Title: CHLRE_09g400650v5 – 40S ribosomal protein S6 in Chlamydomonas reinhardtii

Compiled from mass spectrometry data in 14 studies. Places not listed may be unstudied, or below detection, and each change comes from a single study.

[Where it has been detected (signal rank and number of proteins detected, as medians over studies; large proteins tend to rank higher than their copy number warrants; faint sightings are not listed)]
cultured cells  #150 of 2600 (11 studies, middle half 100 to 200)

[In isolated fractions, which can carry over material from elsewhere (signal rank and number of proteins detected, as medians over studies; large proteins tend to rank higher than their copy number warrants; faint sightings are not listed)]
cultured cells, thylakoids  #140 of 2200 (1 study)
cultured cells, nucleus  #92 of 460 (1 study)
cultured cells, membranes  #270 of 1800 (1 study)

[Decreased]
very low CO2 (24 h) vs high CO2, in wild type, in Chlamydomonas reinhardtii CC-4349 cells grown photoautotrophically: 1.6x (n=6)